# Human MDA cancer cells: single-cell proteome after 24 h fixation at the lowest fixative concentration versus fresh cells

Single human MDA cancer cells fixed for 24 hours at the lowest fixative concentration tested (0.1) were compared with fresh, unfixed cells. Chemical fixation cross-links proteins, so differences mainly show how preservation affects protein recovery for single-cell proteomics.

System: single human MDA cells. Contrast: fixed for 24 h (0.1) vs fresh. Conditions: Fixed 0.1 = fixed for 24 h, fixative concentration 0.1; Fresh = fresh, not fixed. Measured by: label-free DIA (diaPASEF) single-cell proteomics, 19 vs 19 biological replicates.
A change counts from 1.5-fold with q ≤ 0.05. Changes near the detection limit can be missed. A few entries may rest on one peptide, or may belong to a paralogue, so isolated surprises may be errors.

Of 1991 proteins tested, none was higher and 3 lower in “Fixed 0.1” than in “Fresh”.

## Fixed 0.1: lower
  DBI (Acyl-CoA-binding protein) [1.7x, 16/19 agree]
  ANXA5 (Annexin A5) [1.6x, 18/19 agree]
  PGAM1 (Phosphoglycerate mutase 1) [1.5x, 17/19 agree]

Acyl-CoA-binding protein, annexin A5 and phosphoglycerate mutase 1 are lower after mild fixation. The same proteins fall further at higher fixative concentrations, which points to reduced recovery rather than a change in the cells.